# RHTO_05228 – SCP2 sterol-binding domain containing protein in Rhodotorula toruloides [M7WML5]

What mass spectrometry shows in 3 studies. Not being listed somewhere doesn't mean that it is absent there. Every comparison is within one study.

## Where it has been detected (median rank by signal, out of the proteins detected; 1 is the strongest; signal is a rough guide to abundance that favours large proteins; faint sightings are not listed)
  cultured cells  rank 720 of 2800 (3 studies, 370 to 1000)

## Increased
  xylose vs glucose as sole carbon source — Rhodotorula toruloides CBS 14 cells grown in batch bioreactor cultures under nitrogen limitation — 2.1-fold (n=3)
  120 h stationary phase vs 48 h exponential phase — Rhodotorula toruloides cells grown on xylose in batch bioreactors — 2.1-fold (n=3)
  168 h late stationary phase vs 48 h exponential phase — Rhodotorula toruloides cells grown on xylose in batch bioreactors — 2.3-fold (n=3)